Title: prsA (Peptidylprolyl isomerase) in Clostridioides difficile

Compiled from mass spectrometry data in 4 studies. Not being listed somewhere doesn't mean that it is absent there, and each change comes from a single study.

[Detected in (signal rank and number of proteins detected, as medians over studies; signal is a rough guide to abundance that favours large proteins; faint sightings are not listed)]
cultured cells (Clostridioides difficile with Agathobacter rectalis)	no. 420 of 1700 (1 study)
cultured cells	no. 450 of 1600 (3 studies, 300 to 460)

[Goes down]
co-culture with Bifidobacterium longum (separated by transwell membrane, 10 h) vs monoculture [Clostridioides difficile ATCC 9689 cells grown in RCM medium in a transwell bottom chamber]: 1.7× (n=4)
co-culture with Agathobacter rectalis vs mono-culture [Clostridioides difficile 630 grown anaerobically in mGAM medium]: 1.6× (n=4)